Homo sapiens RASAL2 – Ras GTPase-activating protein nGAP [Q9UJF2] (entries 1 to 232 of 464)

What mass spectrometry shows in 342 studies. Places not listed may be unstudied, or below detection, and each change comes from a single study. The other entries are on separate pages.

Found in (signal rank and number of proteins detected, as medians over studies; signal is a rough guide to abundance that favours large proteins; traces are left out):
- THP-1 macrophages (Homo sapiens with Vaccinia virus); no. 790 of 7200 (1 study)
- LM2 cells; no. 980 of 7400 (1 study)
- D283 Med cells; no. 1200 of 9600 (1 study)
- MEL202 R625G-DEG cells; no. 1100 of 7900 (1 study)
- UPMM3 cells; no. 900 of 3200 (1 study)
- HaCaT cells (Homo sapiens with Human alphaherpesvirus 1); no. 1300 of 5800 (1 study)
- prefrontal cortex; no. 1700 of 8500 (1 study)
- SEM cells; no. 1700 of 8100 (1 study)
- SCaBER cells; no. 1400 of 5400 (1 study)
- QH cells; no. 1200 of 3500 (1 study)
- fibroblasts (Homo sapiens with Murine respirovirus); no. 1800 of 7300 (1 study)
- renal proximal tubular epithelial cells (Homo sapiens with BK polyomavirus); no. 1800 of 7500 (1 study)
- urothelial cells (Homo sapiens with BK polyomavirus); no. 1800 of 7500 (1 study)
- HT-1080 cells; no. 1900 of 8200 (3 studies, 1700 to 3300)
- urothelial cells; no. 1800 of 7500 (1 study)
- renal proximal tubular epithelial cells; no. 1800 of 7500 (1 study)
- temporal cortex; no. 1600 of 5300 (1 study)
- UPMM2 cells; no. 1200 of 3000 (1 study)
- kidney tubular epithelial cells; no. 2100 of 9200 (1 study)
- Caco-2 cells; no. 2000 of 6800 (3 studies, 2000 to 4900)
- heart left ventricle; no. 1800 of 5600 (2 studies, 420 to 3200)
- white matter; no. 2100 of 6900 (1 study)
- SW1990 cells; no. 2100 of 7000 (1 study)
- 1321N1 cells; no. 2700 of 11000 (1 study)
- mesangial cells; no. 2200 of 6800 (1 study)
- MD55A3 cells; no. 2300 of 7700 (1 study)
- OECM-1 cells; no. 2200 of 6700 (1 study)
- 92-1 cells; no. 1500 of 2900 (1 study)
- A549 cells (Homo sapiens with Simian adenovirus Y25 with Severe acute respiratory syndrome coronavirus 2); no. 2200 of 6400 (1 study)
- OVCAR-8 cells; no. 2200 of 6300 (2 studies, 1700 to 2800)
- temporal lobe; no. 1700 of 3800 (1 study)
- OKF6/TERT1 cells; no. 1800 of 4100 (1 study)
- SK-MEL-28 cells; no. 3000 of 11000 (1 study)
- CHLA-266 cells; no. 1500 of 2700 (1 study)
- ovarian clear cell carcinoma cells; no. 2300 of 6100 (1 study)
- Panc 10.05 cells; no. 2200 of 5500 (1 study)
- THP-1 macrophages; no. 2100 of 4800 (4 studies, 660 to 3000)
- HaCaT cells; no. 2700 of 8400 (3 studies, 1400 to 5100)
- UPMD2 cells; no. 1700 of 3200 (1 study)
- brain; no. 1900 of 3800 (1 study)
- aortic smooth muscle cells; no. 2300 of 5300 (1 study)
- SNU-423 cells; no. 2600 of 6600 (1 study)
- glioblastoma cells; no. 3000 of 8700 (2 studies, 2400 to 3600)
- tumor pericytes; no. 2400 of 5600 (1 study)
- giant cell tumor of bone cells; no. 2700 of 7000 (1 study)
- ARPE-19 cells; no. 3000 of 8300 (1 study)
- A375 cells; no. 2700 of 6800 (5 studies, 2300 to 3700)
- iPSC-derived microglia; no. 2700 of 6700 (2 studies, 2200 to 3200)
- NCI-H1568 cells; no. 2800 of 7200 (1 study)
- entorhinal cortex; no. 2300 of 4800 (1 study)
- CA1 region of hippocampus; no. 2400 of 5300 (1 study)
- VCaP cells; no. 2800 of 7100 (1 study)
- perirhinal cortex; no. 2400 of 4900 (1 study)
- NCI-H292 cells; no. 2600 of 6000 (1 study)
- BxPC-3 cells; no. 2000 of 3400 (2 studies)
- iPSC-derived retinal pigment epithelium; no. 3000 of 7600 (1 study)
- retinal pigment epithelium; no. 2900 of 7100 (1 study)
- Hep3B2.1-7 cells; no. 2800 of 6600 (1 study)
- AsPC-1 cells; no. 2600 of 5300 (2 studies, 650 to 4500)
- osteoblasts; no. 2900 of 7100 (1 study)
- MDA-MB-468 cells; no. 2800 of 6200 (4 studies, 1900 to 3200)
- hTERT RPE-1 cells; no. 3100 of 7800 (2 studies, 1700 to 4500)
- A1847 cells; no. 2400 of 4400 (1 study)
- iPSC-derived neural cells; no. 3200 of 8300 (1 study)
- HUVEC-CS cells; no. 2800 of 5900 (1 study)
- NCI-H1975 cells; no. 3200 of 7900 (1 study)
- MCF7 cells; no. 2800 of 6000 (4 studies, 1200 to 4900)
- occipital cortex; no. 2200 of 3800 (1 study)
- iPSC-derived cortical neurons; no. 2500 of 4600 (1 study)
- organotypic epidermis; no. 3000 of 6700 (1 study)
- MDA-MB-231 cells; no. 2900 of 6200 (15 studies, middle half 2400 to 3300)
- MDA-MB-231-LM2 cells; no. 2800 of 5600 (1 study)
- HBEC3-KT cells; no. 2500 of 4600 (1 study)
- BT-20 cells; no. 3400 of 8100 (1 study)
- bone marrow mesenchymal stem cells; no. 3200 of 7100 (1 study)
- hippocampus; no. 2700 of 5000 (2 studies, 2400 to 3000)
- TIG-3 cells; no. 3100 of 6700 (1 study)
- blood platelets; no. 2400 of 4100 (1 study)
- SNU-C5 cells (Homo sapiens with Escherichia coli); no. 3600 of 9100 (1 study)
- mesenchymal stem cells; no. 3200 of 7200 (2 studies, 2400 to 4000)
- HMC3 cells; no. 3500 of 8200 (1 study)
- cancer cell lines; no. 3200 of 6900 (2 studies, 2200 to 4100)
- colon cancer cells; no. 3000 of 6100 (1 study)
- embryonic stem cells; no. 3600 of 9000 (3 studies, 3500 to 5400)
- MIA PaCa-2 cells; no. 3100 of 6500 (4 studies, 2400 to 5100)
- SaOS-2 cells; no. 3200 of 7000 (1 study)
- SK-MEL-2 cells; no. 3100 of 6600 (1 study)
- HFFF-TERT fibroblasts (Homo sapiens with Vaccinia virus); no. 3300 of 6900 (2 studies, 2900 to 3600)
- HFFF-TERT fibroblasts (Homo sapiens with human cytomegalovirus); no. 3000 of 5800 (1 study)
- HFFF-TERT fibroblasts (Homo sapiens with Human betaherpesvirus 5); no. 3500 of 7800 (1 study)
- GAMG cells; no. 3300 of 7000 (2 studies, 3100 to 3500)
- PSN1 cells; no. 3800 of 8900 (1 study)
- osteosarcoma cells; no. 3400 of 7100 (1 study)
- SNU-C5 cells; no. 3600 of 8000 (1 study)
- coronary artery smooth muscle cells; no. 2500 of 3800 (1 study)
- ERα-CALUX cells; no. 2800 of 4700 (1 study)
- induced neurons; no. 3500 of 7600 (3 studies, 3400 to 3500)
- THP-1 cells; no. 3000 of 5500 (6 studies, 1800 to 4800)
- HFFF-TERT fibroblasts; no. 3400 of 6900 (2 studies, 3100 to 3700)
- dermal microvascular endothelial cells; no. 3400 of 6700 (2 studies, 3300 to 3400)
- foreskin fibroblasts; no. 3500 of 7200 (1 study)
- HPAC cells; no. 3200 of 6100 (1 study)
- synovial membrane; no. 3500 of 7000 (1 study)
- U2OS cells; no. 3600 of 7500 (8 studies, middle half 3300 to 4500)
- T24 cells; no. 3700 of 7700 (2 studies, 2300 to 5100)
- bronchial epithelial cells; no. 3100 of 5500 (1 study)
- parietal cortex; no. 2500 of 3700 (1 study)
- K029A cells; no. 3400 of 6600 (1 study)
- bronchial epithelial cells (Homo sapiens with Severe acute respiratory syndrome-related coronavirus); no. 3100 of 5400 (1 study)
- brain organoids (Homo sapiens with Oropouche virus); no. 3100 of 5200 (1 study)
- hippocampal graft (Homo sapiens with Mus musculus); no. 3700 of 7600 (1 study)
- HK-2 cells (Homo sapiens with Severe acute respiratory syndrome coronavirus 2); no. 2800 of 4300 (1 study)
- induced pluripotent stem cells; no. 3800 of 7900 (6 studies, 3200 to 6600)
- SUM159PT cells; no. 3500 of 6400 (3 studies, 2900 to 3600)
- monocyte-derived mature dendritic cells (Homo sapiens with Human alphaherpesvirus 1); no. 2700 of 3900 (1 study)
- MFM223 and MDA-MB-231 cells; no. 3600 of 6900 (1 study)
- Flp-In T-REx 293 cells; no. 4000 of 8300 (1 study)
- trophoblast stem cells; no. 2900 of 4400 (1 study)
- dermal fibroblasts; no. 3300 of 5800 (4 studies, 1600 to 3800)
- THP-1 cells (Homo sapiens with Semliki Forest virus); no. 3100 of 4900 (1 study)
- medulloblastoma; no. 4000 of 8200 (1 study)
- bronchial epithelial cells (Homo sapiens with Severe acute respiratory syndrome coronavirus 2); no. 3200 of 5400 (1 study)
- U-87 MG cells; no. 3900 of 7900 (2 studies)
- frontal cortex; no. 3200 of 5300 (2 studies, 2600 to 3800)
- iPSC-derived neuronal cells; no. 3900 of 7600 (1 study)
- medulloblastoma tumor; no. 4000 of 8300 (1 study)
- HT-29 cells; no. 4100 of 8300 (4 studies, 340 to 5600)
- iPSC-derived macrophages; no. 4300 of 9100 (1 study)
- HEK293 cells; no. 4100 of 8100 (13 studies, middle half 3600 to 4900)
- NB1 cells; no. 4100 of 8300 (2 studies, 2800 to 5400)
- microglia; no. 3800 of 7200 (1 study)
- LS180 cells; no. 4700 of 11000 (1 study)
- luminal progenitor cells; no. 3500 of 5800 (1 study)
- AML cells; no. 3500 of 5700 (1 study)
- cardiac organoids; no. 3700 of 6600 (1 study)
- BLM cells; no. 4100 of 7700 (1 study)
- BT-549 cells; no. 3900 of 7200 (2 studies, 3100 to 4800)
- A-498 cells; no. 4000 of 7400 (1 study)
- DU145 cells; no. 3700 of 6200 (2 studies, 3600 to 3800)
- HEK293T cells; no. 4200 of 7800 (11 studies, middle half 3300 to 5100)
- iPSC-derived astrocytes (Homo sapiens with JC polyomavirus); no. 4100 of 7600 (1 study)
- U251 cells; no. 3900 of 6600 (2 studies, 2600 to 5100)
- COR-L24 cells; no. 4400 of 8500 (1 study)
- cancer-associated fibroblasts; no. 3800 of 6400 (1 study)
- BJ-5ta cells; no. 3800 of 6400 (1 study)
- fibroblasts; no. 4100 of 7300 (3 studies, 1800 to 4400)
- cortical organoids; no. 3700 of 6100 (1 study)
- A549-ACE2 cells (Homo sapiens with Severe acute respiratory syndrome coronavirus 2); no. 3800 of 6300 (1 study)
- fibroblasts (Homo sapiens with human cytomegalovirus); no. 3900 of 6600 (1 study)
- low-grade serous ovarian carcinoma cell lines; no. 3600 of 5500 (1 study)
- NT2-D1 cells; no. 3400 of 5000 (1 study)
- endothelial colony forming cells; no. 4400 of 8300 (1 study)
- cerebral cortex; no. 3600 of 5600 (1 study)
- 1BR3-hTERT cells; no. 4200 of 7400 (1 study)
- RKO cells; no. 4200 of 7300 (1 study)
- Huh7 cells; no. 4600 of 8700 (4 studies, 3300 to 4800)
- KBM-7 cells; no. 4200 of 7500 (1 study)
- HCT116 cells; no. 4500 of 8500 (6 studies, 2900 to 5800)
- head and neck squamous cell carcinoma tumor; no. 4700 of 9200 (1 study)
- A431 cells; no. 4400 of 8000 (2 studies, 3900 to 4800)
- H441 cells; no. 4300 of 7700 (2 studies, 4300 to 4400)
- Ewing sarcoma cells; no. 4200 of 7300 (1 study)
- A549-ACE2 cells; no. 3900 of 6300 (1 study)
- N/TERT-1 keratinocytes; no. 4100 of 6900 (1 study)
- SKOV3-IP1 cells; no. 3900 of 6300 (1 study)
- esophagus; no. 3900 of 6000 (1 study)
- iPSC-derived neurons; no. 4400 of 7500 (4 studies, 3000 to 4600)
- liver sinusoidal endothelial cells; no. 4200 of 6800 (1 study)
- NCI-H2030 cells; no. 4500 of 7900 (1 study)
- testis; no. 3900 of 5700 (1 study)
- SK-BR-3 cells; no. 3800 of 5600 (1 study)
- RCC4 cells; no. 4100 of 6300 (1 study)
- pancreatic tumor; no. 4500 of 7600 (1 study)
- Caco-2 cells (Homo sapiens with Severe acute respiratory syndrome coronavirus 2); no. 4100 of 6300 (2 studies, 3300 to 4900)
- A2780 cells; no. 4500 of 7600 (2 studies)
- HCCLM3 cells; no. 3900 of 5800 (1 study)
- Huh7 cells (Homo sapiens with MERS coronavirus); no. 4300 of 6900 (1 study)
- PANC-1 cells; no. 4400 of 7200 (4 studies, 2800 to 4900)
- PC-3 cells; no. 5000 of 9000 (1 study)
- MV4-11 cells; no. 4800 of 8400 (2 studies, 3600 to 6000)
- A549 cells (Homo sapiens with Influenza A virus); no. 5000 of 8800 (2 studies, 4200 to 5800)
- 293T cells; no. 4600 of 7600 (1 study)
- Huh7 cells (Homo sapiens with Severe acute respiratory syndrome coronavirus 2); no. 4700 of 7600 (1 study)
- hepatic stellate cells; no. 4300 of 6400 (1 study)
- 293T cells (Homo sapiens with Severe acute respiratory syndrome coronavirus 2); no. 4700 of 7600 (1 study)
- SH-SY5Y cells; no. 5100 of 8900 (6 studies, 2900 to 5500)
- AC16 cells; no. 4300 of 6500 (2 studies, 4300 to 4400)
- A549 cells; no. 4700 of 7500 (12 studies, middle half 4200 to 5100)
- QBI-293 cells; no. 4500 of 7000 (1 study)
- Calu-3 cells (Homo sapiens with Severe acute respiratory syndrome coronavirus 2); no. 4700 of 7400 (3 studies, 3600 to 5100)
- NCI-H660 cells; no. 5300 of 9500 (1 study)
- NCI-H929 cells; no. 5000 of 8500 (1 study)
- T-REx-293 cells; no. 5100 of 8900 (1 study)
- embryoid bodies; no. 4600 of 7200 (1 study)
- midbrain organoids; no. 4300 of 6300 (1 study)
- LPS141 cells; no. 4500 of 6600 (1 study)
- KYSE-270 cells; no. 5000 of 8300 (1 study)
- umbilical vein endothelial cells; no. 4500 of 6500 (1 study)
- lentoid bodies; no. 5200 of 8700 (1 study)
- iPSC-derived endothelial cells; no. 4600 of 6700 (1 study)
- melanoma cells; no. 4900 of 7400 (1 study)
- cultured breast cell line; no. 4800 of 6900 (1 study)
- liver endothelial cells; no. 5300 of 8400 (1 study)
- iPSC-derived dopaminergic neurons; no. 5400 of 8800 (1 study)
- LS1034 cells; no. 5200 of 7900 (1 study)
- MCF10A cells; no. 5000 of 7400 (3 studies, 3600 to 5900)
- SU.86.86 cells; no. 5400 of 7900 (1 study)
- blood outgrowth endothelial cells; no. 5500 of 8300 (1 study)
- KCNR cells; no. 5700 of 8700 (1 study)
- lung endothelial cells; no. 5600 of 8500 (1 study)
- MAST109 cells; no. 5700 of 8700 (1 study)
- lymphoma cell lines; no. 6000 of 9100 (1 study)
- HepG2 cells; no. 5700 of 8200 (1 study)
- trophectoderm-like cells; no. 5900 of 8600 (1 study)
- Mast97 cells; no. 6000 of 8700 (1 study)
- DLD-1 cells; no. 6100 of 9300 (2 studies, 6100 to 6200)
- HEK293 Flp-In cells; no. 5900 of 8400 (1 study)
- HAP1 cells; no. 5900 of 8500 (3 studies, 4400 to 6400)
- prostate cancer cells; no. 6500 of 9600 (1 study)
- colorectal tumor; no. 6800 of 10000 (1 study)
- Merkel cell carcinoma xenograft tumor (Homo sapiens with Mus musculus); no. 7400 of 11000 (1 study)

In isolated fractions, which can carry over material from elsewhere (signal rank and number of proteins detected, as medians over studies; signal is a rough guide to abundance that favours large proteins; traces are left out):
- angular gyrus, sarkosyl-insoluble fraction; no. 810 of 7500 (1 study)
- HEK293T cells, extracellular vesicles; no. 1100 of 4200 (1 study)
- A549 cells, early endosomes (Homo sapiens with Influenza A virus); no. 2100 of 7400 (1 study)

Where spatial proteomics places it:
- nucleus; U2OS cells, CFBE41o- cells
- cytosol, including cytoskeleton; HCC827 cells, NCI-H322 cells

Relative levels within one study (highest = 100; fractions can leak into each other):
- biliary tract cancer cell lines 100, kidney cancer cell lines 82, thyroid cancer cells 76, esophagus cancer cell lines 76, down to haematopoietic and lymphoid cancer cell lines 19
- HCC1937 cells 100, BT-549 cells 95, HCC70 cells 83, HCC1954 cells 76, down to MCF7 cells 35
- BT-20 cells 100, HCC1143 cells 63, HCC38 cells 63, MDA-MB-157 cells 56, down to MCF7 cells 30
- MDA-MB-231 cells 100, MDA-MB-468 cells 93, HCC1599 cells 88, BT-549 cells 78, down to SUM185PE cells 40
- foreskin fibroblasts 100, induced pluripotent stem cells 69, embryoid bodies 54
- SEM cells 100, SUP-B15 cells 97, Kasumi-2 cells 64, 697 cells 37, down to A3 cells 10